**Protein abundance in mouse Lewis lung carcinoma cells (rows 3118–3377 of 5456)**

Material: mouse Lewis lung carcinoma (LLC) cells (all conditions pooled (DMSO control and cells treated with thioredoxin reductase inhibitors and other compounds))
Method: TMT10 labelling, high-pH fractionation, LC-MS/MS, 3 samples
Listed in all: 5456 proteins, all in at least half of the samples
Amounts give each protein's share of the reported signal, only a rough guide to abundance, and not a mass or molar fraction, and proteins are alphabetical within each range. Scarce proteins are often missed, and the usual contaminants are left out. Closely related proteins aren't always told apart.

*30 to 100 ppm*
Gene name,Name
5730455P16Rik,Protein Njmu-R1
Aak1,AP2-associated protein kinase 1
Aars2,"Alanine--tRNA ligase, mitochondrial"
Abcb1b,ATP-dependent translocase ABCB1
Abr,Active breakpoint cluster region-related protein
Abraxas2,BRISC complex subunit Abraxas 2
Acbd5,Acyl-CoA-binding domain-containing protein 5
Actr1a,Alpha-centractin
Adat2,tRNA-specific adenosine deaminase 2
Adck2,Uncharacterized aarF domain-containing protein kinase 2
Agpat3,1-acyl-sn-glycerol-3-phosphate acyltransferase gamma
Agpat5,1-acyl-sn-glycerol-3-phosphate acyltransferase epsilon
Aim2,Interferon-inducible protein AIM2
Akr1b7,Aldo-keto reductase family 1 member B7
Amacr,Alpha-methylacyl-CoA racemase
Anapc7,Anaphase-promoting complex subunit 7
Ankle2,Ankyrin repeat and LEM domain-containing protein 2
Apobec3,DNA dC->dU-editing enzyme APOBEC-3
Apoo,MICOS complex subunit Mic26
Arhgap30,Rho GTPase-activating protein 30
Arhgap35,Rho GTPase-activating protein 35
Arl14ep,ARL14 effector protein
Armc1,Armadillo repeat-containing protein 1
Armc8,Armadillo repeat-containing protein 8
As3mt,Arsenite methyltransferase
Ascc2,Activating signal cointegrator 1 complex subunit 2
Atp5f1d,"ATP synthase F(1) complex subunit delta, mitochondrial"
Atpaf2,ATP synthase mitochondrial F1 complex assembly factor 2
Becn1,Beclin-1
Bola2,BolA-like protein 2
Brd1,Bromodomain-containing protein 1
Bri3bp,BRI3-binding protein
Cbfb,Core-binding factor subunit beta
Ccdc12,Coiled-coil domain-containing protein 12
Ccnk,Cyclin-K
Cd151,CD151 antigen
Chchd2,Coiled-coil-helix-coiled-coil-helix domain-containing protein 2
Chd8,Chromodomain-helicase-DNA-binding protein 8
Cit,Citron Rho-interacting kinase
Cks1b,Cyclin-dependent kinases regulatory subunit 1
Clk1,Dual specificity protein kinase CLK1
Clpb,Mitochondrial disaggregase
Cog1,Conserved oligomeric Golgi complex subunit 1
Commd3,COMM domain-containing protein 3
Coro7,Coronin-7
Cpe,Carboxypeptidase E
Cpsf4,Cleavage and polyadenylation specificity factor subunit 4
Crlf3,Cytokine receptor-like factor 3
Daam1,Disheveled-associated activator of morphogenesis 1
Dad1,Dolichyl-diphosphooligosaccharide--protein glycosyltransferase subunit DAD1
Def6,Differentially expressed in FDCP 6
Dhps,Deoxyhypusine synthase
Diablo,Diablo IAP-binding mitochondrial protein
Dlgap4,Disks large-associated protein 4
Dlgap5,Disks large-associated protein 5
Dmac2l,"ATP synthase subunit s, mitochondrial"
Dph6,Diphthine--ammonia ligase
Ecsit,"Evolutionarily conserved signaling intermediate in Toll pathway, mitochondrial"
Efr3a,Protein EFR3 homolog A
Eif1ad,Probable RNA-binding protein EIF1AD
Eif2b2,Translation initiation factor eIF2B subunit beta
Eif2b5,Translation initiation factor eIF2B subunit epsilon
Eif4a2,Eukaryotic initiation factor 4A-II
Eloa,Elongin-A
Epn2,Epsin 2
Eps8l2,Epidermal growth factor receptor kinase substrate 8-like protein 2
Eri3,ERI1 exoribonuclease 3
Exoc5,Exocyst complex component 5
Fam107b,Protein FAM107B
Fam3c,Protein FAM3C
Fbxo6,F-box only protein 6
Fmnl3,Formin-like protein 3
Fnbp1l,Formin-binding protein 1-like
Fra10ac1,Protein FRA10AC1 homolog
Frmd4a,FERM domain-containing protein 4A
Gfer,FAD-linked sulfhydryl oxidase ALR
Gfm2,"Ribosome-releasing factor 2, mitochondrial"
Glrx,Glutaredoxin-1
Gmeb1,Glucocorticoid modulatory element-binding protein 1
Gmppb,Mannose-1-phosphate guanylyltransferase catalytic subunit beta
Gng5,Guanine nucleotide-binding protein G(I)/G(S)/G(O) subunit gamma-5
Gosr1,Golgi SNAP receptor complex member 1
Gramd4,GRAM domain-containing protein 4
Gsdmd,Gasdermin-D
Gtse1,G2 and S phase-expressed protein 1
H1f10,"H1 histone family, member X"
Haus1,HAUS augmin-like complex subunit 1
Haus6,"HAUS augmin-like complex, subunit 6"
Haus7,HAUS augmin-like complex subunit 7
Heatr5b,HEAT repeat-containing protein 5B
Hmgb3,High mobility group protein B3
Hmgn3,High mobility group nucleosome-binding domain-containing protein 3
Hnrnph3,Heterogeneous nuclear ribonucleoprotein H3
Hscb,Iron-sulfur cluster co-chaperone protein HscB
Hsd17b8,(3R)-3-hydroxyacyl-CoA dehydrogenase
Hspa13,Heat shock 70 kDa protein 13
Ikbkg,NF-kappa-B essential modulator
Impa2,Inositol monophosphatase 2
Incenp,Inner centromere protein
Ints12,Integrator complex subunit 12
Itgb5,Integrin beta-5
Jagn1,Protein jagunal homolog 1
Jmjd6,Bifunctional arginine demethylase and lysyl-hydroxylase JMJD6
Kdsr,3-ketodihydrosphingosine reductase
Leng8,Leukocyte receptor cluster member 8 homolog
Lmf2,Lipase maturation factor 2
Lss,Lanosterol synthase
Macrod1,ADP-ribose glycohydrolase MACROD1
Maea,E3 ubiquitin-protein transferase MAEA
Man2c1,Alpha-mannosidase 2C1
Mapk12,Mitogen-activated protein kinase 12
Mapkapk2,MAP kinase-activated protein kinase 2
Mark3,MAP/microtubule affinity-regulating kinase 3
Med14,Mediator of RNA polymerase II transcription subunit 14
Med24,Mediator of RNA polymerase II transcription subunit 24
Mettl13,eEF1A lysine and N-terminal methyltransferase
Mettl26,Methyltransferase-like 26
Mfap1b/Mfap1a,Microfibrillar-associated protein 1B
Mgat2,"Alpha-1,6-mannosyl-glycoprotein 2-beta-N-acetylglucosaminyltransferase"
Mgme1,Mitochondrial genome maintenance exonuclease 1
Micu2,"Calcium uptake protein 2, mitochondrial"
Mindy1,Ubiquitin carboxyl-terminal hydrolase MINDY-1
Mindy3,Ubiquitin carboxyl-terminal hydrolase MINDY-3
Mmgt1,ER membrane protein complex subunit 5
Mrpl24,Large ribosomal subunit protein uL24m
Mrpl35,Large ribosomal subunit protein bL35m
Mrpl40,Large ribosomal subunit protein mL40
Mrpl45,Large ribosomal subunit protein mL45
Mrps18a,Large ribosomal subunit protein mL66
Mvd,Diphosphomevalonate decarboxylase
Mxra8,Matrix remodeling-associated protein 8
Naa20,N-alpha-acetyltransferase 20
Nab2,NGFI-A-binding protein 2
Nagk,N-acetyl-D-glucosamine kinase
Nav1,Neuron navigator 1
Ncald,Neurocalcin-delta
Ncapd3,Condensin-2 complex subunit D3
Ncbp2,Nuclear cap-binding protein subunit 2
Ndufb7,NADH dehydrogenase [ubiquinone] 1 beta subcomplex subunit 7
Ndufs5,NADH dehydrogenase [ubiquinone] iron-sulfur protein 5
Ndufs8,"NADH dehydrogenase [ubiquinone] iron-sulfur protein 8, mitochondrial"
Necap1,Adaptin ear-binding coat-associated protein 1
Nedd8,Ubiquitin-like protein NEDD8
Nelfa,Negative elongation factor A
Noc4l,Nucleolar complex protein 4 homolog
Npepl1,Probable aminopeptidase NPEPL1
Nsmce1,Non-structural maintenance of chromosomes element 1 homolog
Nsmce2,E3 SUMO-protein ligase NSE2
Ntan1,Protein N-terminal asparagine amidohydrolase
Nudt16l1,Tudor-interacting repair regulator protein
Nudt4,Diphosphoinositol polyphosphate phosphohydrolase 2
Nup43,Nucleoporin Nup43
Oard1,ADP-ribose glycohydrolase OARD1
Ogfod1,Prolyl 3-hydroxylase OGFOD1
Otulin,Ubiquitin thioesterase otulin
Pank2,"Pantothenate kinase 2, mitochondrial"
Paox,Peroxisomal N(1)-acetyl-spermine/spermidine oxidase
Pdp1,"[Pyruvate dehydrogenase [acetyl-transferring]]-phosphatase 1, mitochondrial"
Pdzd8,PDZ domain-containing protein 8
Phf14,PHD finger protein 14
Phldb1,Pleckstrin homology-like domain family B member 1
Pigk,GPI-anchor transamidase
Pik3ca,"Phosphatidylinositol 4,5-bisphosphate 3-kinase catalytic subunit alpha isoform"
Plscr1,Phospholipid scramblase 1
Podxl,Podocalyxin
Pold2,DNA polymerase delta subunit 2
Pole3,DNA polymerase epsilon subunit 3
Polr1d,DNA-directed RNA polymerases I and III subunit RPAC2
Polr3a,DNA-directed RNA polymerase
Polr3b,DNA-directed RNA polymerase III subunit RPC2
Pon3,Serum paraoxonase/lactonase 3
Ppp1cc,Serine/threonine-protein phosphatase PP1-gamma catalytic subunit
Ppp1r11,E3 ubiquitin-protein ligase PPP1R11
Ppp1r8,Nuclear inhibitor of protein phosphatase 1
Ppp2cb,Serine/threonine-protein phosphatase 2A catalytic subunit beta isoform
Ppp4r3b,Serine/threonine-protein phosphatase 4 regulatory subunit 3B
Ppt1,Palmitoyl-protein thioesterase 1
Prorp,Mitochondrial ribonuclease P catalytic subunit
Ptbp3,Polypyrimidine tract-binding protein 3
Ptms,Parathymosin
Ptpn12,Tyrosine-protein phosphatase non-receptor type 12
Q91WE4,UPF0729 protein C18orf32 homolog
Rab8b,Ras-related protein Rab-8B
Ranbp9,Ran-binding protein 9
Rassf1,Ras association domain-containing protein 1
Rbms2,"RNA-binding motif, single-stranded-interacting protein 2"
Rigi,Antiviral innate immune response receptor RIG-I
Riok1,Serine/threonine-protein kinase RIO1
Rmdn3,Regulator of microtubule dynamics protein 3
Rmnd5a,E3 ubiquitin-protein ligase RMND5A
Rnf121,E3 ubiquitin ligase Rnf121
Rpia,Ribose-5-phosphate isomerase
Rprd2,Regulation of nuclear pre-mRNA domain-containing protein 2
Rps10,Small ribosomal subunit protein eS10
Rps19bp1,Active regulator of SIRT1
Rraga/Rragb,Ras-related GTP-binding protein A
Rsf1,Remodeling and spacing factor 1
Rsrc2,Arginine/serine-rich coiled-coil protein 2
Rtn1,Reticulon-1
Rufy1,RUN and FYVE domain-containing protein 1
Rusf1,RUS family member 1
Rwdd4,RWD domain-containing protein 4
Sar1b,Small COPII coat GTPase SAR1B
Sbf1,Myotubularin-related protein 5
Scfd2,Sec1 family domain-containing protein 2
Sco1,"Protein SCO1 homolog, mitochondrial"
Sdr39u1,Epimerase family protein SDR39U1
Selenoo,"Protein adenylyltransferase SelO, mitochondrial"
Sf3b4,Splicing factor 3B subunit 4
Sh3glb1,Endophilin-B1
Slc14a1,Urea transporter 1
Slc25a21,Mitochondrial 2-oxodicarboxylate carrier
Slu7,Pre-mRNA-splicing factor SLU7
Smg1,Serine/threonine-protein kinase SMG1
Smpdl3b,Acid sphingomyelinase-like phosphodiesterase 3b
Smyd5,Protein-lysine N-trimethyltransferase SMYD5
Snf8,Vacuolar-sorting protein SNF8
Spats2,Spermatogenesis-associated serine-rich protein 2
Spty2d1,Protein SPT2 homolog
Ssr3,Translocon-associated protein subunit gamma
Stambpl1,AMSH-like protease
Stat1,Signal transducer and activator of transcription 1
Stx8,Syntaxin-8
Suz12,Polycomb protein Suz12
Syap1,Synapse-associated protein 1
Synj1,Synaptojanin-1
Sypl1,Synaptophysin-like protein 1
Taf6,Transcription initiation factor TFIID subunit 6
Taf9,Transcription initiation factor TFIID subunit 9
Tarbp1,tRNA (guanosine(18)-2'-O)-methyltransferase TARBP1
Tbc1d10b,TBC1 domain family member 10B
Tecr,Very-long-chain enoyl-CoA reductase
Tmx4,Thioredoxin-related transmembrane protein 4
Tnfaip2,Tumor necrosis factor alpha-induced protein 2
Top3b,DNA topoisomerase 3-beta-1
Topbp1,DNA topoisomerase 2-binding protein 1
Trim56,E3 ubiquitin-protein ligase TRIM56
Trip11,Thyroid hormone receptor interactor 11
Tubgcp3,Gamma-tubulin complex component 3
Tulp3,Tubby-related protein 3
Tut7,Terminal uridylyltransferase 7
Tyms,Thymidylate synthase
Ubqln4,Ubiquilin-4
Ubr7,Putative E3 ubiquitin-protein ligase UBR7
Ubxn6,UBX domain-containing protein 6
Uck2,Uridine-cytidine kinase 2
Ufc1,Ubiquitin-fold modifier-conjugating enzyme 1
Ufm1,Ubiquitin-fold modifier 1
Uqcc1,Ubiquinol-cytochrome c reductase complex assembly factor 1
Usp19,Ubiquitin carboxyl-terminal hydrolase 19
Vps16,Vacuolar protein sorting-associated protein 16 homolog
Vps33b,Vacuolar protein sorting-associated protein 33B
Vps50,Syndetin
Wars2,"Tryptophan--tRNA ligase, mitochondrial"
Wipf1,WAS/WASL-interacting protein family member 1
Wiz,Protein Wiz
Xpnpep3,Xaa-Pro aminopeptidase 3
Zc3h13,Zinc finger CCCH domain-containing protein 13
Zc3h4,Zinc finger CCCH domain-containing protein 4
Zfp91,E3 ubiquitin-protein ligase ZFP91